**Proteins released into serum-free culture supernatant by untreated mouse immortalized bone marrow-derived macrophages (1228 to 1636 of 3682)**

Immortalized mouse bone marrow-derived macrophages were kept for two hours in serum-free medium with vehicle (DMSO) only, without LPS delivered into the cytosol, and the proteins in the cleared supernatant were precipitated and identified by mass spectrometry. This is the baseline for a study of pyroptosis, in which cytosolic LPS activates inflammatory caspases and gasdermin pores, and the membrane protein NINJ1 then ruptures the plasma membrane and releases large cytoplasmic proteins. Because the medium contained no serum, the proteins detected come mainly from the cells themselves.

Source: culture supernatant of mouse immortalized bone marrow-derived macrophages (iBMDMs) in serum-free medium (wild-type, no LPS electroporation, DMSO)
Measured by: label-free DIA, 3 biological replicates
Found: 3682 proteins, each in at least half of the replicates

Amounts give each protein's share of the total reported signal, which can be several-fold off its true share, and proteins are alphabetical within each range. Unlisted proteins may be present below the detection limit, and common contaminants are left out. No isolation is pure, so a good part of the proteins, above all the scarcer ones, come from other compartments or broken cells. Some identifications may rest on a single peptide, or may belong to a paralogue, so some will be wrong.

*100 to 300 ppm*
Angio-associated migratory protein (Aamp) [J3QN89]; Aldehyde dehydrogenase family 16 member A1 (Aldh16a1) [A0A1B0GSU0]; Fructose-bisphosphate aldolase (Aldoart2) [A6ZI47]; AP-1 complex subunit mu-1 (Ap1m1) [P35585]; Casein kinase II subunit alpha (Csnk2a1) [Q60737]; Cleavage stimulation factor subunit 2 (Cstf2) [Q8BIQ5]; Dynactin subunit 2 (Dctn2) [Q99KJ8]; Gamma-aminobutyric acid receptor-associated protein-like 2 (Gabarapl2) [P60521]; Elongation factor G, mitochondrial (Gfm1) [Q8K0D5]; Golgi reassembly-stacking protein 2 (Gorasp2) [Q99JX3]; Vigilin (Hdlbp) [Q8VDJ3]; La-related protein 4 (Larp4) [Q8BWW4].
Leucine-rich repeat-containing protein 25 (Lrrc25) [Q8K1T1]; DNA replication licensing factor MCM3 (Mcm3) [P25206]; Deaminated glutathione amidase (Nit1) [Q8VDK1]; Glycerol-3-phosphate phosphatase (Pgp) [Q8CHP8]; Peptidyl-prolyl cis-trans isomerase-like 1 (Ppil1) [Q9D0W5]; Acid sphingomyelinase-like phosphodiesterase 3b (Smpdl3b) [P58242]; Small nuclear ribonucleoprotein E (Snrpe) [P62305]; Sorting nexin-3 (Snx3) [O70492]; Small ubiquitin-related modifier 3 (Sumo3) [Q9Z172]; tRNA (guanine(6)-N(2))-methyltransferase THUMP3 (Thumpd3) [P97770]; Ubiquitin-conjugating enzyme E2 H (Ube2h) [P62257]; Synaptobrevin homolog YKT6 (Ykt6) [Q9CQW1].
Zinc finger CCCH domain-containing protein 15 (Zc3h15) [Q3TIV5]; Zinc finger protein ZPR1 (Zpr1) [Q62384].

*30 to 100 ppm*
Acetoacetyl-CoA synthetase (Aacs) [Q9D2R0]; Short-chain specific acyl-CoA dehydrogenase, mitochondrial (Acads) [Q07417]; Long-chain-fatty-acid--CoA ligase 4 (Acsl4) [Q9QUJ7]; Acylphosphatase-1 (Acyp1) [P56376]; Disintegrin and metalloproteinase domain-containing protein 8 (Adam8) [Q05910]; N(4)-(beta-N-acetylglucosaminyl)-L-asparaginase (Aga) [Q64191]; S-adenosylhomocysteine hydrolase-like protein 1 (Ahcyl1) [Q80SW1]; Delta-1-pyrroline-5-carboxylate synthase (Aldh18a1) [Q9Z110]; Fructose-bisphosphate aldolase (Aldoa) [A6ZI44]; Annexin A3 (Anxa3) [O35639]; AP-2 complex subunit beta (Ap2b1) [Q9DBG3]; Amyloid beta A4 precursor protein-binding family B member 1-interacting protein (Apbb1ip) [Q8R5A3]; Arginine and glutamate-rich protein 1 (Arglu1) [Q3UL36]; Rho GTPase-activating protein 25 (Arhgap25) [Q8BYW1].
ADP-ribosylation factor-like protein 3 (Arl3) [Q9WUL7]; cAMP-regulated phosphoprotein 19 (Arpp19) [P56212]; Acid ceramidase (Asah1) [Q9WV54]; Set1/Ash2 histone methyltransferase complex subunit ASH2 (Ash2l) [Q91X20]; Isoaspartyl peptidase/L-asparaginase (Asrgl1) [Q8C0M9]; ATPase inhibitor, mitochondrial (Atp5if1) [O35143]; ATP synthase peripheral stalk subunit OSCP, mitochondrial (Atp5po) [Q9DB20]; V-type proton ATPase subunit C 1 (Atp6v1c1) [Q9Z1G3]; V-type proton ATPase subunit D (Atp6v1d) [P57746]; V-type proton ATPase subunit H (Atp6v1h) [Q8BVE3]; Aurora kinase A (Aurka) [P97477]; Beta-1,4-galactosyltransferase 1 (B4galt1) [P15535]; BAG family molecular chaperone regulator 3 (Bag3) [Q9JLV1]; Branched-chain-amino-acid aminotransferase, mitochondrial (Bcat2) [O35855].
BRCA2 and CDKN1A-interacting protein (Bccip) [Q9CWI3]; Bridging integrator 2 (Bin2) [S4R270]; Serine hydrolase BPHL (Bphl) [Q8R164]; Bromodomain-containing protein 4 (Brd4) [Q9ESU6]; Bystin (Bysl) [O54825]; Calnexin (Canx) [P35564]; Caspase-8 (Casp8) [O89110]; Core-binding factor subunit beta (Cbfb) [Q08024]; Chromobox protein homolog 5 (Cbx5) [Q61686]; Coiled-coil domain-containing protein 22 (Ccdc22) [Q9JIG7]; Coiled-coil domain-containing protein 43 (Ccdc43) [Q9CR29]; Coiled-coil domain-containing protein 50 (Ccdc50) [Q810U5]; Coiled-coil domain-containing protein 86 (Ccdc86) [Q9JJ89]; Coiled-coil domain-containing protein 88B (Ccdc88b) [Q4QRL3].
Coiled-coil domain-containing protein 93 (Ccdc93) [Q7TQK5]; C-C motif chemokine 4 (Ccl4) [P14097]; Vacuolar fusion protein CCZ1 homolog (Ccz1) [Q8C1Y8]; Parafibromin (Cdc73) [Q8JZM7]; Chromatin assembly factor 1 subunit B (Chaf1b) [Q9D0N7]; Cholesin (Chlsn) [Q9CXL3]; Charged multivesicular body protein 4b (Chmp4b) [Q9D8B3]; Anamorsin (Ciapin1) [Q8WTY4]; Calsyntenin-1 (Clstn1) [Q9EPL2]; Protein CMSS1 (Cmss1) [Q9CZT6]; Protein canopy homolog 3 (Cnpy3) [Q9DAU1]; Coatomer subunit beta (Copb1) [Q9JIF7]; Coatomer subunit epsilon (Cope) [O89079]; COP9 signalosome complex subunit 3 (Cops3) [O88543].
COP9 signalosome complex subunit 5 (Cops5) [O35864]; Coronin-1B (Coro1b) [Q9WUM3]; Carboxypeptidase D (Cpd) [O89001]; Copine-1 (Cpne1) [Q8C166]; Copine-3 (Cpne3) [Q8BT60]; DNA-directed RNA polymerase III subunit RPC9 (Crcp) [O35427]; Crk-like protein (Crkl) [P47941]; Cytokine receptor-like factor 3 (Crlf3) [Q9Z2L7]; Tyrosine-protein kinase CSK (Csk) [P41241]; Casein kinase II subunit beta (Csnk2b) [P67871]; Cysteine and glycine-rich protein 1 (Csrp1) [P97315]; Cleavage stimulation factor subunit 1 (Cstf1) [Q99LC2]; C-terminal-binding protein 2 (Ctbp2) [P56546]; Di-N-acetylchitobiase (Ctbs) [Q8R242].
Catenin delta-1 (Ctnnd1) [P30999]; Cullin-3 (Cul3) [Q9JLV5]; Cullin-4B (Cul4b) [A2A432]; Cytoplasmic FMR1-interacting protein 1 (Cyfip1) [Q7TMB8]; CXXC motif containing zinc binding protein (Czib) [Q8BHG2]; Disabled homolog 2 (Dab2) [P98078]; Death-associated protein 1 (Dap) [Q91XC8]; Drebrin-like protein (Dbnl) [Q62418]; Lipoamide acyltransferase component of branched-chain alpha-keto acid dehydrogenase complex, mitochondrial (Dbt) [P53395]; m7GpppX diphosphatase (Dcps) [Q9DAR7]; Dynactin subunit 1 (Dctn1) [E9Q3M3]; Dynactin subunit 5 (Dctn5) [Q9QZB9]; Dolichyl-diphosphooligosaccharide--protein glycosyltransferase 48 kDa subunit (Ddost) [O54734]; D-dopachrome decarboxylase (Ddt) [O35215].
RNA helicase (Ddx23) [D3Z0M9]; Probable ATP-dependent RNA helicase DDX47 (Ddx47) [Q9CWX9]; DNA fragmentation factor subunit alpha (Dffa) [O54786]; Deoxyhypusine synthase (Dhps) [Q3TXU5]; Dehydrogenase/reductase SDR family member 4 (Dhrs4) [Q99LB2]; DnaJ homolog subfamily A member 1 (Dnaja1) [P63037]; DNA (cytosine-5)-methyltransferase 1 (Dnmt1) [P13864]; Protein dpy-30 homolog (Dpy30) [Q99LT0]; D-aminoacyl-tRNA deacylase 1 (Dtd1) [Q9DD18]; Thymidylate kinase (Dtymk) [P97930]; Dynein light chain Tctex-type 1 (Dynlt1) [P51807]; EH domain-containing protein 4 (Ehd4) [Q9EQP2]; Eukaryotic translation initiation factor 5B (Eif5b) [Q05D44]; Engulfment and cell motility protein 1 (Elmo1) [Q8BPU7].
Elongator complex protein 2 (Elp2) [Q91WG4]; EMILIN-2 (Emilin2) [Q8K482]; Epb4.1l2 protein (Epb41l2) [Q80UE5]; Exosome complex component RRP4 (Exosc2) [Q8VBV3]; Exosome complex component RRP41 (Exosc4) [Q921I9]; Exosome complex component MTR3 (Exosc6) [Q8BTW3]; Exosome complex exonuclease RRP42 (Exosc7) [Q9D0M0]; Exostosin-like 2 (Extl2) [Q9ES89]; FAS-associated factor 1 (Faf1) [P54731]; Protein FAM3C (Fam3c) [Q91VU0]; F-box only protein 38 (Fbxo38) [Q8BMI0]; Adrenodoxin, mitochondrial (Fdx1) [P46656]; Ferredoxin-2, mitochondrial (Fdx2) [Q9CPW2]; Four and a half LIM domains protein 3 (Fhl3) [Q9R059].
Mitochondrial fission 1 protein (Fis1) [Q9CQ92]; Formin-binding protein 1 (Fnbp1) [Q80TY0]; Protein FRG1 (Frg1) [P97376]; Cyclin-G-associated kinase (Gak) [Q99KY4]; Galactocerebrosidase (Galc) [P54818]; H/ACA ribonucleoprotein complex subunit 1 (Gar1) [Q9CY66]; Glutamine amidotransferase-like class 1 domain-containing protein 3, mitochondrial (Gatd3) [Q9D172]; Glutamate--cysteine ligase regulatory subunit (Gclm) [O09172]; Gem-associated protein 5 (Gemin5) [Q8BX17]; GDP-L-fucose synthase (Gfus) [P23591]; Gamma-glutamylcyclotransferase (Ggct) [Q9D7X8]; ARF GTPase-activating protein GIT1 (Git1) [Q68FF6]; Mannose-1-phosphate guanylyltransferase catalytic subunit beta (Gmppb) [Q8BTZ7]; Guanine nucleotide-binding protein G(I)/G(S)/G(T) subunit beta-2 (Gnb2) [P62880].
Glucosamine-6-phosphate deaminase 1 (Gnpda1) [O88958]; N-acetylglucosamine-1-phosphotransferase subunit gamma (Gnptg) [Q6S5C2]; Golgi membrane protein 1 (Golm1) [Q91XA2]; GPN-loop GTPase 3 (Gpn3) [Q9D3W4]; Glyoxylate reductase/hydroxypyruvate reductase (Grhpr) [Q91Z53]; HEAT repeat-containing protein 3 (Heatr3) [Q8BQM4]; High mobility group nucleosome-binding domain-containing protein 5 (Hmgn5) [Q9JL35]; Heterogeneous nuclear ribonucleoprotein R (Hnrnpr) [Q8VHM5]; Hematopoietic prostaglandin D synthase (Hpgds) [Q9JHF7]; 17beta-hydroxysteroid dehydrogenase type 10/short chain L-3-hydroxyacyl-CoA dehydrogenase (Hsd17b10) [Q99N15]; Hsp70-binding protein 1 (Hspbp1) [Q99P31]; Serine protease HTRA2, mitochondrial (Htra2) [Q9JIY5]; E3 ubiquitin-protein ligase HUWE1 (Huwe1) [Q7TMY8]; Intercellular adhesion molecule 1 (Icam1) [P13597].
Intercellular adhesion molecule 2 (Icam2) [P35330]; ICOS ligand (Icoslg) [Q9JHJ8]; Isocitrate dehydrogenase (Idh3b) [Q91VA7]; Interferon-induced 35 kDa protein homolog (Ifi35) [Q9D8C4]; Insulin-like growth factor 2 mRNA-binding protein 2 (Igf2bp2) [Q5SF07]; Immunoglobulin superfamily, member 8 (Igsf8) [A0A0R4J117]; Importin-9 (Ipo9) [Q91YE6]; Integrin beta-1 (Itgb1) [P09055]; Integrin beta-2 (Itgb2) [P11835]; JmjC domain-containing protein 8 (Jmjd8) [Q3TA59]; Junction plakoglobin (Jup) [Q02257]; Voltage-gated potassium channel subunit beta-2 (Kcnab2) [Q3UPV6]; Kinesin-1 heavy chain (Kif5b) [Q61768]; KIF-binding protein (Kifbp) [Q6ZPU9].
Kelch domain containing 4 (Klhdc4) [G3X961]; Importin subunit alpha-3 (Kpna4) [O35343]; LIM domain-containing protein 2 (Limd2) [Q8BGB5]; Endoplasmic reticulum junction formation protein lunapark (Lnpk) [Q7TQ95]; Lon protease homolog, mitochondrial (Lonp1) [Q8CGK3]; Leucine-rich PPR motif-containing protein, mitochondrial (Lrpprc) [Q6PB66]; Leucine-rich repeat flightless-interacting protein 1 (Lrrfip1) [Q3UZ39]; U6 snRNA-associated Sm-like protein LSm6 (Lsm6) [P62313]; T-lymphocyte surface antigen Ly-9 (Ly9) [Q01965]; Cell growth-regulating nucleolar protein (Lyar) [Q08288]; Cation-dependent mannose-6-phosphate receptor (M6pr) [P24668]; Mitotic spindle assembly checkpoint protein MAD2A (Mad2l1) [Q9Z1B5]; Protein mago nashi homolog (Magoh) [P61327]; Epididymis-specific alpha-mannosidase (Man2b2) [O54782].
Mesencephalic astrocyte-derived neurotrophic factor (Manf) [Q9CXI5]; MARCKS-related protein (Marcksl1) [P28667]; Methionine adenosyltransferase 2 subunit beta (Mat2b) [Q99LB6]; Methylcrotonoyl-CoA carboxylase subunit alpha, mitochondrial (Mccc1) [Q99MR8]; DNA replication licensing factor MCM4 (Mcm4) [P49717]; Methionine aminopeptidase 1 (Metap1) [Q8BP48]; Ubiquitin carboxyl-terminal hydrolase MINDY-3 (Mindy3) [Q9CV28]; Large ribosomal subunit protein bL17m (Mrpl17) [Q9D8P4]; mRNA turnover protein 4 homolog (Mrto4) [Q9D0I8]; DNA mismatch repair protein Msh2 (Msh2) [P43247]; Major urinary protein 20 (Mup20) [Q5FW60]; Diphosphomevalonate decarboxylase (Mvd) [Q99JF5]; Myosin light chain 1/3, skeletal muscle isoform (Myl1/Myl3) [P05977]; Unconventional myosin-Ie (Myo1e) [E9Q634].
Unconventional myosin-Va (Myo5a) [Q99104]; N-alpha-acetyltransferase 10 (Naa10) [Q9QY36]; N-alpha-acetyltransferase 25, NatB auxiliary subunit (Naa25) [Q8BWZ3]; N-alpha-acetyltransferase 35, NatC auxiliary subunit (Naa35) [Q6PHQ8]; N-alpha-acetyltransferase 40 (Naa40) [Q8VE10]; Nuclear cap-binding protein subunit 2 (Ncbp2) [Q9CQ49]; Neutrophil cytosol factor 2 (Ncf2) [O70145]; NADH dehydrogenase [ubiquinone] iron-sulfur protein 6, mitochondrial (Ndufs6) [P52503]; NADH dehydrogenase [ubiquinone] flavoprotein 2, mitochondrial (Ndufv2) [Q9D6J6]; Adaptin ear-binding coat-associated protein 1 (Necap1) [Q9CR95]; Nuclear factor NF-kappa-B p105 subunit (Nfkb1) [P25799]; NIF3-like protein 1 (Nif3l1) [Q9EQ80]; Neurolysin, mitochondrial (Nln) [Q91YP2]; Nucleolar and coiled-body phosphoprotein 1 (Nolc1) [E9Q5C9].
Probable aminopeptidase NPEPL1 (Npepl1) [Q6NSR8]; Ribosyldihydronicotinamide dehydrogenase [quinone] (Nqo2) [Q9JI75]; Nardilysin (Nrdc) [Q8BHG1]; Neuropilin-2 (Nrp2) [O35375]; 5'(3')-deoxyribonucleotidase, cytosolic type (Nt5c) [Q9JM14]; 7-methylguanosine phosphate-specific 5'-nucleotidase (Nt5c3b) [Q3UFY7]; Cytosolic Fe-S cluster assembly factor NUBP1 (Nubp1) [Q9R060]; Bis(5'-nucleosyl)-tetraphosphatase [asymmetrical] (Nudt2) [P56380]; Nuclear pore complex protein Nup50 (Nup50) [Q9JIH2]; Nuclear pore glycoprotein p62 (Nup62) [Q63850]; Nuclear pore complex protein Nup93 (Nup93) [Q8BJ71]; Nuclear valosin-containing protein-like (Nvl) [Q9DBY8]; 2-oxoglutarate dehydrogenase complex component E1 (Ogdh) [Q60597]; Prolyl 4-hydroxylase subunit alpha-1 (P4ha1) [Q60715].
Protein kinase C and casein kinase substrate in neurons protein 2 (Pacsin2) [Q9WVE8]; Poly [ADP-ribose] polymerase (Parp1) [Q921K2]; Phosphoenolpyruvate carboxykinase [GTP], mitochondrial (Pck2) [Q8BH04]; Programmed cell death protein 2 (Pdcd2) [P46718]; Programmed cell death protein 5 (Pdcd5) [P56812]; 2',5'-phosphodiesterase 12 (Pde12) [Q3TIU4]; Pyruvate dehydrogenase E1 component subunit alpha, somatic form, mitochondrial (Pdha1) [P35486]; ATP-dependent 6-phosphofructokinase, liver type (Pfkl) [P12382]; Phosphoacetylglucosamine mutase (Pgm3) [Q9CYR6]; Phosphoglucomutase-like protein 5 (Pgm5) [Q8BZF8]; Membrane-associated progesterone receptor component 2 (Pgrmc2) [Q80UU9]; Phosphatidylinositol 3-kinase regulatory subunit alpha (Pik3r1) [P26450]; Phosphatidylinositol 5-phosphate 4-kinase type-2 beta (Pip4k2b) [Q80XI4]; Lysosomal phospholipase A and acyltransferase (Pla2g15) [Q8VEB4].
Urokinase-type plasminogen activator (Plau) [P06869]; Putative phospholipase B-like 2 (Plbd2) [Q3TCN2]; 1-phosphatidylinositol 4,5-bisphosphate phosphodiesterase beta-3 (Plcb3) [P51432]; 1-phosphatidylinositol 4,5-bisphosphate phosphodiesterase gamma-2 (Plcg2) [Q8CIH5]; 5'-3' exonuclease PLD4 (Pld4) [Q8BG07]; Multifunctional procollagen lysine hydroxylase and glycosyltransferase LH3 (Plod3) [Q9R0E1]; Proteolipid protein 2 (Plp2) [Q9R1Q7]; Pleiotropic regulator 1 (Plrg1) [Q922V4]; Phosphomannomutase 2 (Pmm2) [Q9Z2M7]; Protein O-glucosyltransferase 2 (Poglut2) [Q9JHP7]; DNA polymerase epsilon subunit 3 (Pole3) [Q9JKP7]; DNA-directed RNA polymerases I and III subunit RPAC1 (Polr1c) [P52432]; DNA-directed RNA polymerase II subunit RPB7 (Polr2g) [P62488]; Inorganic pyrophosphatase 2, mitochondrial (Ppa2) [Q91VM9].
Peptidyl-prolyl cis-trans isomerase (Ppih) [A2BGI8]; Serine/threonine-protein phosphatase PP1-beta catalytic subunit (Ppp1cb) [P62141]; Protein phosphatase 1 regulatory subunit 14B (Ppp1r14b) [Q62084]; Serine/threonine-protein phosphatase 2A catalytic subunit alpha isoform (Ppp2ca) [P63330]; Serine/threonine-protein phosphatase 2A 65 kDa regulatory subunit A beta isoform (Ppp2r1b) [Q7TNP2]; Serine/threonine-protein phosphatase 2A 56 kDa regulatory subunit (Ppp2r5d) [Q7TNL5]; Serine/threonine-protein phosphatase 4 regulatory subunit 2 (Ppp4r2) [Q0VGB7]; SMEK homolog 1 (Ppp4r3a) [E9Q481]; Serine/threonine-protein phosphatase 6 catalytic subunit (Ppp6c) [Q9CQR6]; Serine/threonine-protein phosphatase 6 regulatory subunit 3 (Ppp6r3) [Q922D4]; Palmitoyl-protein thioesterase 1 (Ppt1) [O88531]; Lysosomal thioesterase PPT2 (Ppt2) [O35448]; cAMP-dependent protein kinase catalytic subunit alpha (Prkaca) [P05132]; cAMP-dependent protein kinase type II-alpha regulatory subunit (Prkar2a) [A0A0A6YX73].
PRKR-interacting protein 1 (Prkrip1) [Q9CWV6]; Proline-rich coiled-coil 2C (Prrc2c) [S4R2J9]; Proteasome activator complex subunit 2 (Psme2) [P97372]; Proteasome inhibitor PI31 subunit (Psmf1) [Q8BHL8]; Proteasome assembly chaperone 2 (Psmg2) [Q9EST4]; Paraspeckle component 1 (Pspc1) [Q8R326]; Focal adhesion kinase 1 (Ptk2) [P34152]; Serine/threonine-protein phosphatase 2A activator (Ptpa) [P58389]; Tyrosine-protein phosphatase non-receptor type 11 (Ptpn11) [P35235]; Transcriptional regulator protein Pur-beta (Purb) [O35295]; tRNA pseudouridine synthase Pus10 (Pus10) [Q9D3U0]; Periodic tryptophan protein 1 homolog (Pwp1) [Q99LL5]; Apoptosis-associated speck-like protein containing a CARD (Pycard) [Q9EPB4]; Pyrroline-5-carboxylate reductase 2 (Pycr2) [Q922Q4].
Splicing factor C9orf78 homolog (Q3TQI7); UPF0235 protein C15orf40 homolog (Q9CRC3); Ras-related protein Rab-14 (Rab14) [Q91V41]; RNA guanine-N7 methyltransferase activating subunit (Ramac) [Q9CQY2]; Rap1 GTPase-GDP dissociation stimulator 1 (Rap1gds1) [E9Q912]; RNA-binding protein 25 (Rbm25) [B2RY56]; RNA-binding protein 38 (Rbm38) [Q62176]; RNA-binding protein 7 (Rbm7) [Q9CQT2]; E3 ubiquitin-protein ligase RBX1 (Rbx1) [P62878]; REST corepressor 1 (Rcor1) [Q8CFE3]; Serine/threonine-protein kinase RIO2 (Riok2) [Q9CQS5]; Ribonuclease H2 subunit B (Rnaseh2b) [Q80ZV0]; E3 ubiquitin-protein ligase RNF14 (Rnf14) [Q9JI90]; RNA polymerase II-associated protein 3 (Rpap3) [Q9D706].
Ribulose-phosphate 3-epimerase (Rpe) [Q8VEE0]; Ribose-5-phosphate isomerase (Rpia) [P47968]; Dolichyl-diphosphooligosaccharide--protein glycosyltransferase subunit 1 (Rpn1) [Q91YQ5]; Ribonucleoside-diphosphate reductase subunit M2 (Rrm2) [P11157]; Ribosomal L1 domain-containing protein 1 (Rsl1d1) [Q8BVY0]; RNA transcription, translation and transport factor protein (RTRAF) [Q9CQE8]; RWD domain-containing protein 1 (Rwdd1) [Q9CQK7]; Protein S100-A10 (S100a10) [P08207]; SUMO-activating enzyme subunit 1 (Sae1) [Q9R1T2]; Deoxynucleoside triphosphate triphosphohydrolase SAMHD1 (Samhd1) [Q60710]; Ribosome maturation protein SBDS (Sbds) [P70122]; Retinoid-inducible serine carboxypeptidase (Scpep1) [Q920A5]; 45 kDa calcium-binding protein (Sdf4) [Q61112]; Succinate dehydrogenase [ubiquinone] iron-sulfur subunit, mitochondrial (Sdhb) [Q9CQA3].
Protein transport protein Sec23B (Sec23b) [Q9D662]; Protein transport protein Sec31A (Sec31a) [Q3UPL0]; Septin-6 (Septin6) [Q9R1T4]; NK13 (Serpinb6b) [O08804]; Serpin B8 (Serpinb8) [O08800]; Splicing factor 1 (Sf1) [E9Q4Q2]; Splicing factor 3A subunit 3 (Sf3a3) [Q9D554]; Splicing factor 3B subunit 5 (Sf3b5) [Q923D4]; Swi5-dependent recombination DNA repair protein 1 homolog (Sfr1) [Q8BP27]; SH3 domain-binding glutamic acid-rich-like protein 2 (Sh3bgrl2) [Q8BG73]; SH3 domain-binding protein 2 (Sh3bp2) [Q06649]; Superkiller complex protein 2 (Skic2) [Q6NZR5]; Superkiller complex protein 8 (Skic8) [Q9ERF3]; Monocarboxylate transporter 1 (Slc16a1) [P53986].
Monocarboxylate transporter 4 (Slc16a3) [P57787]; Equilibrative nucleoside transporter 1 (Slc29a1) [Q9JIM1]; Large neutral amino acids transporter small subunit 1 (Slc7a5) [Q9Z127]; Probable RNA polymerase II nuclear localization protein SLC7A6OS (Slc7a6os) [Q7TPE5]; STE20-like serine/threonine-protein kinase (Slk) [O54988]; Small acidic protein (Smap) [Q9R0P4]; SWI/SNF-related matrix-associated actin-dependent regulator of chromatin subfamily D member 2 (Smarcd2) [Q99JR8]; Protein-lysine N-trimethyltransferase SMYD5 (Smyd5) [Q3TYX3]; U5 small nuclear ribonucleoprotein 40 kDa protein (Snrnp40) [Q6PE01]; U1 small nuclear ribonucleoprotein A (Snrpa) [Q62189]; Protein SON (Son) [Q9QX47]; Sepiapterin reductase (Spr) [Q91XH5]; Serine/arginine-rich splicing factor 10 (Srsf10) [Q9R0U0]; Single-stranded DNA-binding protein (Ssbp1) [Q8R2K3].
Translocon-associated protein subunit alpha (Ssr1) [Q9CY50]; FACT complex subunit SSRP1 (Ssrp1) [Q08943]; RNA polymerase II subunit A C-terminal domain phosphatase SSU72 (Ssu72) [Q9CY97]; E3 ubiquitin-protein ligase CHIP (Stub1) [Q9WUD1]; Syntaxin-binding protein 2 (Stxbp2) [Q64324]; Activated RNA polymerase II transcriptional coactivator p15 (Sub1) [P11031]; Succinate--CoA ligase [ADP/GDP-forming] subunit alpha, mitochondrial (Suclg1) [Q9WUM5]; Protein SGT1 homolog (Sugt1) [Q9CX34]; Transcription elongation factor SPT6 (Supt6h) [Q62383]; Tyrosine-protein kinase SYK (Syk) [P48025]; Transforming acidic coiled-coil-containing protein 3 (Tacc3) [Q9JJ11]; TAF15 RNA polymerase II, TATA box binding protein (TBP)-associated factor (Taf15) [Q8BQ46]; Transcription elongation regulator 1 (Tcerg1) [Q8CGF7]; Thyroid hormone receptor-associated protein 3 (Thrap3) [Q569Z6].
THUMP domain-containing protein 1 (Thumpd1) [Q99J36]; Nucleolysin TIAR (Tial1) [P70318]; Transmembrane 9 superfamily member 4 (Tm9sf4) [Q8BH24]; Translation machinery-associated protein 7 (Tma7) [Q8K003]; Tropomodulin-3 (Tmod3) [Q9JHJ0]; Thymosin beta-4 (Tmsb4x) [P20065]; Tumor necrosis factor (Tnf) [P06804]; Tumor necrosis factor receptor superfamily member 21 (Tnfrsf21) [Q9EPU5]; DNA topoisomerase 1 (Top1) [Q04750]; tRNA (guanine(26)-N(2))-dimethyltransferase (Trmt1) [Q3TX08]; TSC22 domain family protein 2 (Tsc22d2) [E9Q7M2]; Elongation factor Ts, mitochondrial (Tsfm) [Q9CZR8]; Translin (Tsn) [Q62348]; Pre-rRNA-processing protein TSR1 homolog (Tsr1) [Q5SWD9].
Alpha-taxilin (Txlna) [Q6PAM1]; Splicing factor U2AF 35 kDa subunit (U2af1) [Q9D883]; NEDD8-activating enzyme E1 catalytic subunit (Uba3) [Q8C878]; Ubiquitin-like modifier-activating enzyme 5 (Uba5) [Q8VE47]; Ubiquitin-associated protein 2 (Ubap2) [Q91VX2]; Ubiquitin-conjugating enzyme E2 A (Ube2a) [Q9Z255]; Ubiquitin-conjugating enzyme E2 S (Ube2s) [Q921J4]; Ubiquitin domain-containing protein UBFD1 (Ubfd1) [Q78JW9]; Ubiquitin-like domain-containing CTD phosphatase 1 (Ublcp1) [Q8BGR9]; Uridine-cytidine kinase 2 (Uck2) [Q99PM9]; Ubiquitin-fold modifier-conjugating enzyme 1 (Ufc1) [Q9CR09]; UDP-glucose:glycoprotein glucosyltransferase 1 (Uggt1) [Q6P5E4]; Cytochrome b-c1 complex subunit 1, mitochondrial (Uqcrc1) [Q9CZ13]; Ubiquitin carboxyl-terminal hydrolase 24 (Usp24) [B1AY13].
Ubiquitin carboxyl-terminal hydrolase 4 (Usp4) [P35123]; U3 small nucleolar RNA-associated protein 25 homolog (Utp25) [Q8BTT6]; Protein VAC14 homolog (Vac14) [Q80WQ2]; Prefoldin subunit 3 (Vbp1) [P61759]; Non-selective voltage-gated ion channel VDAC1 (Vdac1) [Q60932]; Vacuolar protein sorting-associated protein 45 (Vps45) [P97390]; Vacuolar protein sorting-associated protein 4B (Vps4b) [P46467]; Vacuolar protein sorting-associated protein VTA1 homolog (Vta1) [Q9CR26]; von Willebrand factor A domain-containing protein 5A (Vwa5a) [Q99KC8]; Tryptophan--tRNA ligase, cytoplasmic (Wars1) [P32921]; Actin nucleation-promoting factor WAS (Was) [P70315]; WD repeat- and FYVE domain-containing protein 4 (Wdfy4) [E9Q2M9]; WAS/WASL-interacting protein family member 1 (Wipf1) [Q8K1I7]; Exportin-5 (Xpo5) [Q924C1].
DNA repair protein XRCC1 (Xrcc1) [Q60596]; Zinc finger CCCH domain-containing protein 14 (Zc3h14) [Q8BJ05]; Zinc finger C3HC-type protein 1 (Zc3hc1) [Q80YV2]; AN1-type zinc finger protein 6 (Zfand6) [Q9DCH6]; BUB3-interacting and GLEBS motif-containing protein ZNF207 (Znf207) [Q9JMD0].